Nitrososphaera viennensis Uncharacterized protein (NVIE_012010) [A0A060HJK8]

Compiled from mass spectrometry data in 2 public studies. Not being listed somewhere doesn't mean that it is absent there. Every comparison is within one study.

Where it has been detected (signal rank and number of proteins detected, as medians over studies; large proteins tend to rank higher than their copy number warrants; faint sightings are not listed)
  cultured cells [#620 of 1100 (2 studies, 470 to 770)]

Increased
  Nitrososphaera viennensis strain EN76 cultures; 0.1 mM vs 2 mM inorganic carbon, with catalase: 1.9-fold (n=9)
  Nitrososphaera viennensis strain EN76 cultures; 0 mM vs 0.25 mM inorganic carbon, with pyruvate: 2.4-fold (n=5)
  Nitrososphaera viennensis strain EN76 cultures; 0.1 mM vs 0.25 mM inorganic carbon, with pyruvate: 1.9-fold (n=5)